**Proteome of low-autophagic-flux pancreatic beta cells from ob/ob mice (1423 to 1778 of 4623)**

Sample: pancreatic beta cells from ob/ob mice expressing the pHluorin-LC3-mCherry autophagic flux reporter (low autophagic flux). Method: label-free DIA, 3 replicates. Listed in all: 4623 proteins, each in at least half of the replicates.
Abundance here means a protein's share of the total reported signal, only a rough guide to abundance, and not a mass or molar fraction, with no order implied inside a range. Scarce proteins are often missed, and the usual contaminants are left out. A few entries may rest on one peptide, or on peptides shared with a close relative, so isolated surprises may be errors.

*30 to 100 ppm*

| gene | protein name |
| --- | --- |
| Abraxas2 | BRISC complex subunit Abraxas 2 |
| Acadsb | Short/branched chain specific acyl-CoA dehydrogenase, mitochondrial |
| Aco1 | Cytoplasmic aconitate hydratase |
| Acot11 | Acyl-coenzyme A thioesterase 11 |
| Acot13 | Acyl-coenzyme A thioesterase 13 |
| Adprs | ADP-ribosylhydrolase ARH3 |
| Adsl | Adenylosuccinate lyase |
| Adss2 | Adenylosuccinate synthetase isozyme 2 |
| Agpat3 | 1-acyl-sn-glycerol-3-phosphate acyltransferase gamma |
| Aimp1 | Aminoacyl tRNA synthase complex-interacting multifunctional protein 1 |
| Aip | AH receptor-interacting protein |
| Alcam | CD166 antigen |
| Aldh7a1 | Alpha-aminoadipic semialdehyde dehydrogenase |
| Alg11 | GDP-Man:Man(3)GlcNAc(2)-PP-Dol alpha-1,2-mannosyltransferase |
| Anp32b | Acidic leucine-rich nuclear phosphoprotein 32 family member B |
| Anxa11 | Annexin A11 |
| Ap3b1 | AP-3 complex subunit beta-1 |
| Apeh | Acylamino-acid-releasing enzyme |
| Aprt | Adenine phosphoribosyltransferase |
| Arl2 | ADP-ribosylation factor-like protein 2 |
| Arpin | Arpin |
| Ascc3 | Activating signal cointegrator 1 complex subunit 3 |
| Atp6v0a2/Atp6v0a1 | V-type proton ATPase 116 kDa subunit a 2 |
| Bace2 | Beta-secretase 2 |
| Bax | Apoptosis regulator BAX |
| Bckdha | 2-oxoisovalerate dehydrogenase subunit alpha, mitochondrial |
| Blvra | Biliverdin reductase A |
| Bnip1 | Vesicle transport protein SEC20 |
| BTF3L4 | Transcription factor BTF3 homolog 4 |
| Capn2 | Calpain-2 catalytic subunit |
| Cbx3/Cbx1 | Chromobox protein homolog 3 |
| Ccdc6 | Coiled-coil domain-containing protein 6 |
| Ccdc93 | Coiled-coil domain-containing protein 93 |
| Cd2ap | CD2-associated protein |
| Cdc37 | Hsp90 co-chaperone Cdc37 |
| Cdc5l | Cell division cycle 5-like protein |
| Cdh1 | Cadherin-1 |
| Cdk5 | Cyclin-dependent kinase 5 |
| Cep170 | Centrosomal protein of 170 kDa |
| Cfap36 | Cilia- and flagella-associated protein 36 |
| Chd4 | Chromodomain-helicase-DNA-binding protein 4 |
| Ckap5 | Cytoskeleton-associated protein 5 |
| Clec11a | C-type lectin domain family 11 member A |
| Clptm1l | Lipid scramblase CLPTM1L |
| Cmbl | Carboxymethylenebutenolidase homolog |
| Cntn1 | Contactin-1 |
| Cog5 | Conserved oligomeric Golgi complex subunit 5 |
| Cops3 | COP9 signalosome complex subunit 3 |
| Cops4 | COP9 signalosome complex subunit 4 |
| Cops5 | COP9 signalosome complex subunit 5 |
| Cops7a | COP9 signalosome complex subunit 7a |
| Coro2b | Coronin-2B |
| Cox7a2 | Cytochrome c oxidase subunit 7A2, mitochondrial |
| Cpne3 | Copine-3 |
| Cpox | Oxygen-dependent coproporphyrinogen-III oxidase, mitochondrial |
| CPSF4 | Cleavage and polyadenylation specificity factor subunit 4 |
| Creld1 | Protein disulfide isomerase Creld1 |
| CRK | Adapter molecule crk |
| Csde1 | Cold shock domain-containing protein E1 |
| CSNK1A1 | Casein kinase I isoform alpha |
| CSNK2A1 | Casein kinase II subunit alpha |
| CSNK2B | Casein kinase II subunit beta |
| Cstf2 | Cleavage stimulation factor subunit 2 |
| CTNNB1 | Catenin beta-1 |
| Cul5 | Cullin-5 |
| Cyrib | CYFIP-related Rac1 interactor B |
| Dbnl | Drebrin-like protein |
| Dctn3 | Dynactin subunit 3 |
| Dctn4 | Dynactin subunit 4 |
| Ddx19a | ATP-dependent RNA helicase DDX19A |
| Ddx21 | Nucleolar RNA helicase 2 |
| Ddx42 | ATP-dependent RNA helicase DDX42 |
| Dhdh | Trans-1,2-dihydrobenzene-1,2-diol dehydrogenase |
| Dhrs4 | Dehydrogenase/reductase SDR family member 4 |
| Dio1 | Type I iodothyronine deiodinase |
| Dlg1 | Disks large homolog 1 |
| Dnaja4 | DnaJ homolog subfamily A member 4 |
| Dnajc10 | DnaJ homolog subfamily C member 10 |
| Dpm3 | Dolichol-phosphate mannosyltransferase subunit 3 |
| Dpp9 | Dipeptidyl peptidase 9 |
| Drg1 | Developmentally-regulated GTP-binding protein 1 |
| Dsp | Desmoplakin |
| DTD1 | D-aminoacyl-tRNA deacylase 1 |
| Dync1li2 | Cytoplasmic dynein 1 light intermediate chain 2 |
| Ece1 | Endothelin-converting enzyme 1 |
| Echdc3 | Enoyl-CoA hydratase domain-containing protein 3, mitochondrial |
| Eci2 | Enoyl-CoA delta isomerase 2 |
| Ecpas | Proteasome adapter and scaffold protein ECM29 |
| Efl1 | Elongation factor-like GTPase 1 |
| Ehd1 | EH domain-containing protein 1 |
| Eif2b5 | Translation initiation factor eIF2B subunit epsilon |
| Eloc | Elongin-C |
| Emc2 | ER membrane protein complex subunit 2 |
| EMC4 | ER membrane protein complex subunit 4 |
| Eml2 | Echinoderm microtubule-associated protein-like 2 |
| Entpd4 | Ectonucleoside triphosphate diphosphohydrolase 4 |
| Epb41l3 | Band 4.1-like protein 3 |
| Erap1 | Endoplasmic reticulum aminopeptidase 1 |
| Esyt2 | Extended synaptotagmin-2 |
| Faah | Fatty-acid amide hydrolase 1 |
| Fabp3 | Fatty acid-binding protein, heart |
| Fam114a1 | Protein Noxp20 |
| Fam120c | Constitutive coactivator of PPAR-gamma-like protein 2 |
| Fam20b | Glycosaminoglycan xylosylkinase |
| Fam91a1 | Protein FAM91A1 |
| Fam98b | Protein FAM98B |
| FAU | Ubiquitin-like FUBI-ribosomal protein eS30 fusion protein |
| Fhit | Bis(5'-adenosyl)-triphosphatase |
| Fkbp1b | Peptidyl-prolyl cis-trans isomerase FKBP1B |
| Fkbp5 | Peptidyl-prolyl cis-trans isomerase FKBP5 |
| Ftl1 | Ferritin light chain 1 |
| Gar1 | H/ACA ribonucleoprotein complex subunit 1 |
| Gatd3 | Glutamine amidotransferase-like class 1 domain-containing protein 3, mitochondrial |
| Gatm | Glycine amidinotransferase, mitochondrial |
| Gbe1 | 1,4-alpha-glucan-branching enzyme |
| Gch1 | GTP cyclohydrolase 1 |
| Gclm | Glutamate--cysteine ligase regulatory subunit |
| Glrx3 | Glutaredoxin-3 |
| Gmpr | GMP reductase 1 |
| GNB2 | Guanine nucleotide-binding protein G(I)/G(S)/G(T) subunit beta-2 |
| Gnptg | N-acetylglucosamine-1-phosphotransferase subunit gamma |
| Golga2 | Golgin subfamily A member 2 |
| Golm2 | Protein GOLM2 |
| Gorasp1 | Golgi reassembly-stacking protein 1 |
| Gphn | Gephyrin |
| Gpx2 | Glutathione peroxidase 2 |
| Gspt2/Gspt1 | Eukaryotic peptide chain release factor GTP-binding subunit ERF3B |
| Gstm2 | Glutathione S-transferase Mu 2 |
| H2-K1 | H-2 class I histocompatibility antigen, K-B alpha chain |
| Hcfc1 | Host cell factor 1 |
| Herpud1 | Homocysteine-responsive endoplasmic reticulum-resident ubiquitin-like domain member 1 protein |
| Hibch | 3-hydroxyisobutyryl-CoA hydrolase, mitochondrial |
| Hip1r | Huntingtin-interacting protein 1-related protein |
| Hmgn5 | High mobility group nucleosome-binding domain-containing protein 5 |
| Hmox2 | Heme oxygenase 2 |
| Hnrnpll | Heterogeneous nuclear ribonucleoprotein L-like |
| Hspa1b/Hspa1a | Heat shock 70 kDa protein 1B |
| Htt | Huntingtin |
| Huwe1 | E3 ubiquitin-protein ligase HUWE1 |
| IPO7 | Importin-7 |
| ISCA2 | Iron-sulfur cluster assembly 2 homolog, mitochondrial |
| Isoc2b | Isochorismatase domain-containing protein 2B |
| Itga3 | Integrin alpha-3 |
| Itpa | Inosine triphosphate pyrophosphatase |
| Kctd12 | BTB/POZ domain-containing protein KCTD12 |
| Kifbp | KIF-binding protein |
| Kpna3 | Importin subunit alpha-4 |
| Kyat1 | Kynurenine--oxoglutarate transaminase 1 |
| Larp4 | La-related protein 4 |
| Letm1 | Mitochondrial proton/calcium exchanger protein |
| LGALSL | Galectin-related protein |
| Lnpk | Endoplasmic reticulum junction formation protein lunapark |
| Lrrc40 | Leucine-rich repeat-containing protein 40 |
| Lrrc57 | Leucine-rich repeat-containing protein 57 |
| Lss | Lanosterol synthase |
| LUC7L3 | Luc7-like protein 3 |
| Lypla1 | Acyl-protein thioesterase 1 |
| Maged1 | Melanoma-associated antigen D1 |
| Man2b2 | Epididymis-specific alpha-mannosidase |
| Map4 | Microtubule-associated protein 4 |
| Map7 | Ensconsin |
| Mapk1 | Mitogen-activated protein kinase 1 |
| MAPRE2 | Microtubule-associated protein RP/EB family member 2 |
| Mat2b | Methionine adenosyltransferase 2 subunit beta |
| Mcts1 | Malignant T-cell-amplified sequence 1 |
| Mdp1 | Magnesium-dependent phosphatase 1 |
| Me2 | NAD-dependent malic enzyme, mitochondrial |
| Mecp2 | Methyl-CpG-binding protein 2 |
| Mesd | LRP chaperone MESD |
| Mfap1a/Mfap1b | Microfibrillar-associated protein 1A |
| Mgat2 | Alpha-1,6-mannosyl-glycoprotein 2-beta-N-acetylglucosaminyltransferase |
| Mgst3 | Glutathione S-transferase 3, mitochondrial |
| Mpc2 | Mitochondrial pyruvate carrier 2 |
| MT-ND1 | NADH-ubiquinone oxidoreductase chain 1 |
| mt-Nd3 | NADH-ubiquinone oxidoreductase chain 3 |
| Mtmr9 | Myotubularin-related protein 9 |
| Mtrex | Exosome RNA helicase MTR4 |
| Mybbp1a | Myb-binding protein 1A |
| Myg1 | MYG1 exonuclease |
| Nagk | N-acetyl-D-glucosamine kinase |
| Naxd | ATP-dependent (S)-NAD(P)H-hydrate dehydratase |
| Ncbp2 | Nuclear cap-binding protein subunit 2 |
| Ncstn | Nicastrin |
| Ndrg3 | Protein NDRG3 |
| Ndufa3 | NADH dehydrogenase [ubiquinone] 1 alpha subcomplex subunit 3 |
| Ndufb11 | NADH dehydrogenase [ubiquinone] 1 beta subcomplex subunit 11, mitochondrial |
| Ndufc2 | NADH dehydrogenase [ubiquinone] 1 subunit C2 |
| Ndufs5 | NADH dehydrogenase [ubiquinone] iron-sulfur protein 5 |
| Nedd4 | E3 ubiquitin-protein ligase NEDD4 |
| Nell1 | Protein kinase C-binding protein NELL1 |
| Nemf | Ribosome quality control complex subunit NEMF |
| Neu1 | Sialidase-1 |
| Nfs1 | Cysteine desulfurase |
| Ngly1 | Peptide-N(4)-(N-acetyl-beta-glucosaminyl)asparagine amidase |
| Niban2 | Protein Niban 2 |
| Nipsnap1 | Protein NipSnap homolog 1 |
| Nipsnap3b | Protein NipSnap homolog 3B |
| Nisch | Nischarin |
| Nit1 | Deaminated glutathione amidase |
| Nmral1 | NmrA-like family domain-containing protein 1 |
| Nmt1 | Glycylpeptide N-tetradecanoyltransferase 1 |
| Nolc1 | Nucleolar and coiled-body phosphoprotein 1 |
| Nptn | Neuroplastin |
| NUDCD2 | NudC domain-containing protein 2 |
| NUDT21 | Cleavage and polyadenylation specificity factor subunit 5 |
| Nup214 | Nuclear pore complex protein Nup214 |
| Nup43 | Nucleoporin Nup43 |
| Nup54 | Nuclear pore complex protein Nup54 |
| Ociad2 | OCIA domain-containing protein 2 |
| Odr4 | Protein odr-4 homolog |
| Opa3 | Optic atrophy 3 protein homolog |
| Oxsm | 3-oxoacyl-[acyl-carrier-protein] synthase, mitochondrial |
| Pacs1 | Phosphofurin acidic cluster sorting protein 1 |
| Pcnp | PEST proteolytic signal-containing nuclear protein |
| Pctp | Phosphatidylcholine transfer protein |
| Pde12 | 2',5'-phosphodiesterase 12 |
| Pepd | Xaa-Pro dipeptidase |
| Pfdn1 | Prefoldin subunit 1 |
| Pgap1 | GPI inositol-deacylase |
| Pick1 | PRKCA-binding protein |
| Pik3r4 | Phosphoinositide 3-kinase regulatory subunit 4 |
| Pip4p1 | Type 1 phosphatidylinositol 4,5-bisphosphate 4-phosphatase |
| Plod3 | Multifunctional procollagen lysine hydroxylase and glycosyltransferase LH3 |
| Pmm2 | Phosphomannomutase 2 |
| Pofut2 | GDP-fucose protein O-fucosyltransferase 2 |
| Ppa2 | Inorganic pyrophosphatase 2, mitochondrial |
| Ppm1b/Ppm1a | Protein phosphatase 1B |
| Ppm1l | Protein phosphatase 1L |
| PPP1CC/PPP1CB | Serine/threonine-protein phosphatase PP1-gamma catalytic subunit |
| PPP2R2A | Serine/threonine-protein phosphatase 2A 55 kDa regulatory subunit B alpha isoform |
| PPP2R5C | Serine/threonine-protein phosphatase 2A 56 kDa regulatory subunit gamma isoform |
| PPP3CB/PPP3CA | Serine/threonine-protein phosphatase 2B catalytic subunit beta isoform |
| Ppp6r3 | Serine/threonine-protein phosphatase 6 regulatory subunit 3 |
| Prorsd1 | Prolyl-tRNA synthetase associated domain-containing protein 1 |
| PRPF40A | Pre-mRNA-processing factor 40 homolog A |
| PRPF8 | Pre-mRNA-processing-splicing factor 8 |
| PRPS1 | Ribose-phosphate pyrophosphokinase 1 |
| Prpsap1 | Phosphoribosyl pyrophosphate synthase-associated protein 1 |
| Psmd5 | 26S proteasome non-ATPase regulatory subunit 5 |
| Psmd9 | 26S proteasome non-ATPase regulatory subunit 9 |
| Ptgr2 | Prostaglandin reductase 2 |
| Ptma | Prothymosin alpha |
| Pycr1 | Pyrroline-5-carboxylate reductase 1, mitochondrial |
| Pygb | Glycogen phosphorylase, brain form |
| Qpctl | Glutaminyl-peptide cyclotransferase-like protein |
| Rab3gap1 | Rab3 GTPase-activating protein catalytic subunit |
| RAB5B | Ras-related protein Rab-5B |
| Rabl3 | Rab-like protein 3 |
| Raly | RNA-binding protein Raly |
| Ranbp2 | E3 SUMO-protein ligase RanBP2 |
| Rangap1 | Ran GTPase-activating protein 1 |
| Rap1gap2 | Rap1 GTPase-activating protein 2 |
| RBBP7 | Histone-binding protein RBBP7 |
| RBM39 | RNA-binding protein 39 |
| Rbm8a | RNA-binding protein 8A |
| Rcn1 | Reticulocalbin-1 |
| Rcn2 | Reticulocalbin-2 |
| Rdh14 | Retinol dehydrogenase 14 |
| RHEB | GTP-binding protein Rheb |
| Rock1/Rock2 | Rho-associated protein kinase 1 |
| Rock2 | Rho-associated protein kinase 2 |
| Rpa2 | Replication protein A 32 kDa subunit |
| Rpa3 | Replication protein A 14 kDa subunit |
| Rpl29 | Large ribosomal subunit protein eL29 |
| RPL37A | Large ribosomal subunit protein eL43 |
| RPS26 | Small ribosomal subunit protein eS26 |
| Rps27l | Small ribosomal subunit protein eS27-like |
| Rragc | Ras-related GTP-binding protein C |
| Rsu1 | Ras suppressor protein 1 |
| Rufy3 | Protein RUFY3 |
| Scarb2 | Lysosome membrane protein 2 |
| Scrn2 | Secernin-2 |
| Sec24a | Protein transport protein Sec24A |
| Sec62 | Translocation protein SEC62 |
| Sel1l | Protein sel-1 homolog 1 |
| Sephs1 | Selenide, water dikinase 1 |
| Sepsecs | O-phosphoseryl-tRNA(Sec) selenium transferase |
| Serpind1 | Heparin cofactor 2 |
| Sf3a1 | Splicing factor 3A subunit 1 |
| Slain2 | SLAIN motif-containing protein 2 |
| Slc27a4 | Long-chain fatty acid transport protein 4 |
| SLC35B1 | Solute carrier family 35 member B1 |
| Slc35b2 | Adenosine 3'-phospho 5'-phosphosulfate transporter 1 |
| Slc35c1 | GDP-fucose transporter 1 |
| Slc7a5 | Large neutral amino acids transporter small subunit 1 |
| Slk | STE20-like serine/threonine-protein kinase |
| Smap1 | Stromal membrane-associated protein 1 |
| SMARCA5 | SWI/SNF-related matrix-associated actin-dependent regulator of chromatin subfamily A member 5 |
| Smarcc2 | SWI/SNF complex subunit SMARCC2 |
| Smc1a | Structural maintenance of chromosomes protein 1A |
| Smc3 | Structural maintenance of chromosomes protein 3 |
| SMU1 | WD40 repeat-containing protein SMU1 |
| Smurf1 | E3 ubiquitin-protein ligase SMURF1 |
| Snap47 | Synaptosomal-associated protein 47 |
| Snrnp40 | U5 small nuclear ribonucleoprotein 40 kDa protein |
| SNRPD1 | Small nuclear ribonucleoprotein Sm D1 |
| SNRPF | Small nuclear ribonucleoprotein F |
| Snx4 | Sorting nexin-4 |
| Spart | Spartin |
| Spcs1 | Signal peptidase complex subunit 1 |
| Spock1 | Testican-1 |
| Srpk2 | SRSF protein kinase 2 |
| Srrt | Serrate RNA effector molecule homolog |
| Ssrp1 | FACT complex subunit SSRP1 |
| STAT3 | Signal transducer and activator of transcription 3 |
| Strap | Serine-threonine kinase receptor-associated protein |
| Stxbp1 | Syntaxin-binding protein 1 |
| Stxbp2 | Syntaxin-binding protein 2 |
| Stxbp5 | Syntaxin-binding protein 5 |
| Supt16h | FACT complex subunit SPT16 |
| Syne1 | Nesprin-1 |
| SYNGR1 | Synaptogyrin-1 |
| Synpr | Synaptoporin |
| Syt2 | Synaptotagmin-2 |
| Syt5 | Synaptotagmin-5 |
| Tbc1d15 | TBC1 domain family member 15 |
| Tbcd | Tubulin-specific chaperone D |
| Tbl2 | Transducin beta-like protein 2 |
| Tcea1 | Transcription elongation factor A protein 1 |
| Tes | Testin |
| THBS4 | Thrombospondin-4 |
| Thnsl2 | Threonine synthase-like 2 |
| Thyn1 | Thymocyte nuclear protein 1 |
| Timm13 | Mitochondrial import inner membrane translocase subunit Tim13 |
| TIMM23/TIMM23B | Mitochondrial import inner membrane translocase subunit Tim23 |
| Timm44 | Mitochondrial import inner membrane translocase subunit TIM44 |
| Timm50 | Mitochondrial import inner membrane translocase subunit TIM50 |
| Tmem165 | Putative divalent cation/proton antiporter TMEM165 |
| Tmem30b | Cell cycle control protein 50B |
| Tnpo3 | Transportin-3 |
| Tomm22 | Mitochondrial import receptor subunit TOM22 homolog |
| Tomm34 | Mitochondrial import receptor subunit TOM34 |
| Tpr | Nucleoprotein TPR |
| TRA2A | Transformer-2 protein homolog alpha |
| Trabd | TraB domain-containing protein |
| Trap1 | Heat shock protein 75 kDa, mitochondrial |
| Trmt112 | Multifunctional methyltransferase subunit TRM112-like protein |
| Ttc38 | Tetratricopeptide repeat protein 38 |
| TUBB3 | Tubulin beta-3 chain |
| TUBG1/TUBG2 | Tubulin gamma-1 chain |
| Txlna | Alpha-taxilin |
| Ube3c | Ubiquitin-protein ligase E3C |
| Ubl4a | Ubiquitin-like protein 4A |
| UBTF | Nucleolar transcription factor 1 |
| Uckl1 | Uridine-cytidine kinase-like 1 |
| Unc45a | Protein unc-45 homolog A |
| Urod | Uroporphyrinogen decarboxylase |
| Vcl | Vinculin |
| VPS25 | Vacuolar protein-sorting-associated protein 25 |
| Vps29 | Vacuolar protein sorting-associated protein 29 |
| Vps4a | Vacuolar protein sorting-associated protein 4A |
| Vps51 | Vacuolar protein sorting-associated protein 51 homolog |
| Wdr11 | WD repeat-containing protein 11 |
| Xpnpep1 | Xaa-Pro aminopeptidase 1 |
| Xpo7 | Exportin-7 |
| Xrcc6 | X-ray repair cross-complementing protein 6 |